Oryza sativa Os09g0533300 (Os09g0533300 protein) [Q69SH3]

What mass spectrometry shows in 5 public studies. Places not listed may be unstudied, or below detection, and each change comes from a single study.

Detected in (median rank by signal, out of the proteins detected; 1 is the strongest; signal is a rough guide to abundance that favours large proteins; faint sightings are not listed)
leaf [#1800 of 7800 (3 studies, 1600 to 6900)]
seedling [#2200 of 4200 (1 study)]
shoot (Oryza sativa with Rhizoctonia solani) [#2600 of 4300 (1 study)]
shoot [#2700 of 4300 (1 study)]

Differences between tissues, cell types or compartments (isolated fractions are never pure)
seed vs leaf [Oryza sativa]: 3.7-fold lower (n=3)